**XP_020934645.1 – chromobox protein homolog 3 isoform X2 in Sus scrofa**

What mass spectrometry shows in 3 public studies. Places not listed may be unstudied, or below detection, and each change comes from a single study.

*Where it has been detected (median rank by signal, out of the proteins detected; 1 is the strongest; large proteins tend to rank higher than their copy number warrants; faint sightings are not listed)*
muscle satellite cells: rank 610 of 2700 (1 study)
heart: rank 810 of 1700 (1 study)
skeletal muscle: rank 1000 of 1800 (2 studies, 950 to 1000)
skeletal muscle (thigh): rank 1000 of 1700 (1 study)
skeletal muscle (upper arm): rank 1100 of 1600 (1 study)

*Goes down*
differentiated vs proliferating, DMD [satellite cells isolated from skeletal muscle of 3-day-old pigs and expanded in culture]: 1.7× (n=4)